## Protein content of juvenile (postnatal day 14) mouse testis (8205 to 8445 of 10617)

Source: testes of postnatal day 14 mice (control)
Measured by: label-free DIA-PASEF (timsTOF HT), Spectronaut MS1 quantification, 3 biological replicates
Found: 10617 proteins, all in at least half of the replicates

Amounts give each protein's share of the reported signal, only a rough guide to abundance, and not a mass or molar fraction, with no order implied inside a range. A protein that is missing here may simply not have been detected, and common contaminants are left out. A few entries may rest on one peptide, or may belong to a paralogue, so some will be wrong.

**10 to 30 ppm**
Anaphase-promoting complex subunit 15 (Anapc15); Dysbindin domain-containing protein 2 (Dbndd2); Zinc phosphodiesterase ELAC protein 1 (Elac1); F-box/LRR-repeat protein 17 (Fbxl17); FERM domain-containing protein 5 (Frmd5); Small kinetochore-associated protein (Knstrn); Maturin (Mturn); Pleckstrin homology domain-containing family J member 1 (Plekhj1); Protein spire homolog 1 (Spire1); STARD3 N-terminal-like protein (Stard3nl); Teashirt homolog 3 (Tshz3); Zinc finger FYVE domain-containing protein (Zfyve9).

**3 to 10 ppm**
Phospholipid-transporting ATPase ABCA3 (Abca3); Bile salt export pump (Abcb11); Adenylate cyclase type 9 (Adcy9); Adhesion G protein-coupled receptor E1 (Adgre1); Cytosolic carboxypeptidase 1 (Agtpbp1); nucleoside-diphosphate kinase (Ak7); Amyloid-beta A4 precursor protein-binding family A member 3 (Apba3); Arginase-1 (Arg1); Rho guanine nucleotide exchange factor 3 (Arhgef3); ADP-ribosylation factor-like protein 6-interacting protein 4 (Arl6ip4); Armadillo repeat-containing X-linked protein 2 (Armcx2); Arf-GAP with SH3 domain, ANK repeat and PH domain-containing protein 3 (Asap3); Asparagine synthetase domain-containing protein 1 (Asnsd1); Calcium-transporting ATPase type 2C member 1 (Atp2c1); Attractin-like protein 1 (Atrnl1); Lys-63-specific deubiquitinase BRCC36-like (Brcc3dc); Bromodomain-containing protein 9 (Brd9); BUD13 homolog (Bud13).
E3 ubiquitin-protein ligase Hakai (Cbll1); Coiled-coil domain-containing protein 69 (Ccdc69); Coiled-coil domain-containing protein 8 homolog (Ccdc8); Coiled-coil domain-containing protein 89 (Ccdc89); Cyclin-A2 (Ccna2); G2/mitotic-specific cyclin-B1 (Ccnb1); CD276 antigen (Cd276); Cerebral dopamine neurotrophic factor (Cdnf); Centrosomal protein 20 (Cep20); Serine/threonine-protein kinase Chk2 (Chek2); Cholinephosphotransferase 1 (Chpt1); CBY1-interacting BAR domain-containing protein 1 (Cibar1); CDKN1A-interacting zinc finger protein 1 (Ciz1); Cytoplasmic polyadenylation element-binding protein 1 (Cpeb1); Cellular retinoic acid-binding protein 2 (Crabp2); Macrophage colony-stimulating factor 1 (Csf1); Casein kinase I isoform gamma-1 (Csnk1g1); CTAG2-like 1 (Ctag2l1).
Neuferricin (Cyb5d2); Diacylglycerol lipase-beta (Daglb); DDB1- and CUL4-associated factor 15 (Dcaf15); Probable ATP-dependent RNA helicase DDX28 (Ddx28); ATP-dependent RNA helicase DDX55 (Ddx55); Derlin-2 (Derl2); DET1 homolog (Det1); Probable ATP-dependent RNA helicase DHX34 (Dhx34); Dynein axonemal assembly factor 4 (Dnaaf4); Dynein axonemal heavy chain 1 (Dnah1); Dystrophin-related protein 2 (Drp2); Dual specificity protein phosphatase 23 (Dusp23); Dymeclin (Dym); Transcription factor E2F6 (E2f6); Early growth response protein 1 (Egr1); ETS domain-containing protein Elk-4 (Elk4); Protein EOLA1 (Eola1); Ephrin type-A receptor 2 (Epha2).
Glutamate-rich 1 (Erich1); Protein FAM168A (Fam168a); 2310028H24Rik protein (Fam219a); Protein FAM32A (Fam32a); Protein FAM53A (Fam53a); Leucine repeat adapter protein 25 (Fam89b); Prolyl endopeptidase FAP (Fap); Fibulin-2 (Fbln2); Fibroblast growth factor receptor 1 (Fgfr1); FHF complex subunit HOOK-interacting protein 2B (Fhip2b); Protein furry homolog (Fry); Guanylate-binding protein 3 (Gbp3); Guanylate-binding protein 6 (Gbp6); Glycerate kinase (Glyctk); phosphatidylserine decarboxylase (Gm20671); Glyceraldehyde-3-phosphate dehydrogenase (Gm3839); Guanine nucleotide-binding protein G(I)/G(S)/G(O) subunit gamma-13 (Gng13); Golgi membrane protein 1 (Golm1).
G-protein coupled receptor family C group 5 member B (Gprc5b); Granzyme C (Gzmc); Histone H2B type 1-M (H2bc14/H2bc18); HUWE1-associated protein modifying stress responses (Hapstr1); Probable E3 ubiquitin-protein ligase HECTD2 (Hectd2); Small RNA 2'-O-methyltransferase (Henmt1); SWI/SNF-related matrix-associated actin-dependent regulator of chromatin subfamily E member 1-related (Hmg20b); Hematopoietic prostaglandin D synthase (Hpgds); Heparan-sulfate 6-O-sulfotransferase 1 (Hs6st1); Heparan-sulfate 6-O-sulfotransferase 2 (Hs6st2); Insulin-like growth factor-binding protein 2 (Igfbp2); Immunoglobulin heavy variable V1-67 (Ighv1-67); Immunoglobulin heavy variable 1-69 (Ighv1-69); Immunoglobulin heavy variable 8-8 (Ighv8-8); Immunoglobulin kappa chain variable 2-137 (Igkv2-137); Immunoglobulin kappa variable 4-53 (Igkv4-53); Immunoglobulin kappa variable 4-68 (Igkv4-68); Immunoglobulin kappa variable 5-48 (Igkv5-48).
L-amino-acid oxidase (Il4i1); Inhibitor of growth protein 1 (Ing1); Kelch repeat and BTB (POZ) domain-containing 7 (Kbtbd7); Kielin/chordin-like protein (Kcp); BTB/POZ domain-containing protein KCTD5 (Kctd5); Kelch-like protein 18 (Klhl18); Kinase suppressor of Ras 1 (Ksr1); Lethal(3)malignant brain tumor-like protein 4 (L3mbtl4); Laminin subunit alpha-4 (Lama4); Leukocyte receptor cluster member 1 homolog (Leng1); Low-density lipoprotein receptor-related protein 10 (Lrp10); Leucine-rich repeat protein 1 (Lrr1); Leucine-rich repeat serine/threonine-protein kinase 2 (Lrrk2); Tyrosine-protein kinase Lyn (Lyn); Mitotic spindle assembly checkpoint protein MAD2B (Mad2l2); Melanoma-associated antigen B16 (Mageb16); Mitochondrial assembly of ribosomal large subunit protein 1 (Malsu1); Protein MANBAL (Manbal).
Glycoprotein endo-alpha-1,2-mannosidase (Manea); Mitogen-activated protein kinase kinase kinase 15 (Map3k15); MAP kinase-activated protein kinase 5 (Mapkapk5); Serine/threonine-protein kinase MARK1 (Mark1); Methionine--tRNA ligase, mitochondrial (Mars2); Mannan-binding lectin serine protease 2 (Masp2); Microtubule-associated serine/threonine-protein kinase 3 (Mast3); Mucolipin-1 (Mcoln1); Midkine (Mdk); Homeobox protein Meis1 (Meis1); Mesoderm-specific transcript protein (Mest); Ribosome assembly protein METTL17, mitochondrial (Mettl17); tRNA N(3)-cytidine methyltransferase METTL6 (Mettl6); ER membrane protein complex subunit 5 (Mmgt1); Large ribosomal subunit protein uL16m (Mrpl16); Large ribosomal subunit protein bL34m (Mrpl34); Mitochondrial nucleoid-associated protein 1 (Mtnap1); NADH-ubiquinone oxidoreductase chain 4 (Mtnd4).
NADH-ubiquinone oxidoreductase chain 5 (Mtnd5); Matrix remodeling-associated protein 8 (Mxra8); Myosin XVIIIb (Myo18b); Myocardial zonula adherens protein (Myzap); N-alpha-acetyltransferase 16, NatA auxiliary subunit (Naa16); NF-kappa-B inhibitor-like protein 1 (Nfkbil1); Ephexin-1 (Ngef); Nucleolar MIF4G domain-containing protein 1 (Nom1); Neurogenic locus notch homolog protein 3 (Notch3); Oxysterols receptor LXR-beta (Nr1h2); Nuclear receptor subfamily 2 group C member 2 (Nr2c2); Nuclear receptor subfamily 2 group F member 6 (Nr2f6); Nuclear receptor-binding factor 2 (Nrbf2); Netrin-4 (Ntn4); Ig kappa chain V-III region ABPC 22/PC 9245 (P01662); Ig kappa chain V-III region 50S10.1 (P03977); Bifunctional 3'-phosphoadenosine 5'-phosphosulfate synthase 2 (Papss2); Paired box protein Pax-3 (Pax3/Pax7).
Pre-B-cell leukemia transcription factor 1 (Pbx1); Poly(rC)-binding protein 4 (Pcbp4); cGMP-inhibited 3',5'-cyclic phosphodiesterase 3B (Pde3b); 6-phosphofructo-2-kinase/fructose-2,6-bisphosphatase 4 (Pfkfb4); Phosphatase and actin regulator (Phactr2); PHD and RING finger domain-containing protein 1 (Phrf1); PTB-containing, cubilin and LRP1-interacting protein (Pid1); E3 ubiquitin-protein ligase Praja-2 (Pja2); Polycystin-2 (Pkd2); Pleckstrin homology domain-containing family A member 1 (Plekha1); Pleckstrin homology domain-containing family A member 3 (Plekha3); Xaa-Arg dipeptidase (Pm20d2); DNA polymerase epsilon subunit 4 (Pole4); Protein phosphatase 1E (Ppm1e); Protein phosphatase 1M (Ppm1m); Serine/threonine-protein phosphatase 2A regulatory subunit B'' subunit delta (Ppp2r3d); PR domain zinc finger protein 10 (Prdm10); PRELI domain-containing protein 1, mitochondrial (Prelid1).
5'-AMP-activated protein kinase catalytic subunit alpha-2 (Prkaa2); Vitamin K-dependent protein S (Pros1); Proline and serine-rich protein 2 (Proser2); Proline-rich protein 15 (Prr15); UPF0461 protein C5orf24 homolog (Q80X32); R3H and coiled-coil domain-containing protein 1 (R3hcc1); DNA repair protein RAD51 homolog 3 (Rad51c); Retinoic acid receptor gamma (Rarg); DNA endonuclease RBBP8 (Rbbp8); Ribosomal biogenesis factor (Rbis); Aminopeptidase RNPEPL1 (Rnpepl1); Tyrosine-protein kinase transmembrane receptor ROR2 (Ror2); Retinitis pigmentosa 9 protein homolog (rp9); Radial spoke head protein 3 homolog A (Rsph3a/Rsph3b); Runt-related transcription factor 3 (Runx3); Stearoyl-CoA desaturase 4 (Scd4); Succinate dehydrogenase assembly factor 2, mitochondrial (Sdhaf2); SH3 domain-binding protein 5-like (Sh3bp5l).
Sigma non-opioid intracellular receptor 1 (Sigmar1); Ski-like protein (Skil); Solute carrier family 12 member 6 (Slc12a6); Solute carrier family 35 member F2 (Slc35f2); Solute carrier family 49 member 4 (Slc49a4); Anion exchange protein (Slc4a7); Alpha-synuclein (Snca); Sorting nexin-14 (Snx14); SPRY domain-containing 3 (Spryd3); Calcium-responsive transactivator (Ss18l1); Cohesin subunit SA-2 (Stag2); STING ER exit protein (Steep1); Stonin-1 (Ston1); Succinyl-CoA:glutarate CoA-transferase (Sugct); Synaptogyrin-1 (Syngr1); Transcription initiation factor TFIID subunit 3 (Taf3); Calcineurin B homologous protein 3 (Tesc); Peroxynitrite isomerase THAP4 (Thap4).
U6 snRNA (guanine-N(2))-methyltransferase THUMPD2 (Thumpd2); Tubulointerstitial nephritis antigen-like (Tinagl1); Protein kish-B (Tmem167b); Transmembrane protein 192 (Tmem192); Transmembrane protein 59 (Tmem59); Transmembrane protein with metallophosphoesterase domain (Tmppe); Mitochondrial import receptor subunit TOM7 homolog (Tomm7); Tubulin polymerization-promoting protein family member 2 (Tppp2); Tripartite motif-containing 44 (Trim44); Translocator protein (Tspo); Testis-specific protein TSX (Tsx); Tetratricopeptide repeat protein 21A (Ttc21a); Tubulin alpha-8 chain (Tuba8); Thioredoxin domain-containing protein 11 (Txndc11); Peroxisomal leader peptide-processing protease (Tysnd1); Ubiquitin-conjugating enzyme E2 J2 (Ube2j2); Ufm1-specific protease 1 (Ufsp1); Uroplakin-3b (Upk3b).
Ubiquitin carboxyl-terminal hydrolase 1 (Usp1); Ubiquitin carboxyl-terminal hydrolase 42 (Usp42); Synaptic vesicle membrane protein VAT-1 homolog-like (Vat1l); Wee1-like protein kinase (Wee1); X-linked lymphocyte-regulated 5A (Xlr5a); Zinc finger protein 37 (Zfp37); Zinc finger protein 839 (Zfp839); Zinc finger MYM-type protein 5 (Zmym5); Zinc finger protein 263 (Znf263); Zinc finger protein 462 (Znf462); Zinc finger protein 569 (Znf569); Zinc finger protein 710 (Znf710); Zinc finger and SCAN domain-containing protein 26 (Zscan26).